## Prdm6 (Putative histone-lysine N-methyltransferase PRDM6) in Mus musculus

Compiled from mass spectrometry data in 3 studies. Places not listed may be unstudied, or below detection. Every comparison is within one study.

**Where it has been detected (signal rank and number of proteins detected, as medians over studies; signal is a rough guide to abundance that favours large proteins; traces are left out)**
  thoracic aorta  #3100 of 7900 (1 study)

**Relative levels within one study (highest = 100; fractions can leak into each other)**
  fractions of neural stem cells: nucleus 100, cytosol 22, whole 19

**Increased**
  cold (5 °C) vs thermoneutral (30 °C), 3 weeks [subcutaneous white adipose tissue of male C57BL/6J mice]: 1.9-fold (n=5)

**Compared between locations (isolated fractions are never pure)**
  nucleus vs whole cell input [mouse neural stem cells]: 5.2-fold higher (n=4)
  nucleus vs cytosol [mouse neural stem cells]: 4.6-fold higher (n=4)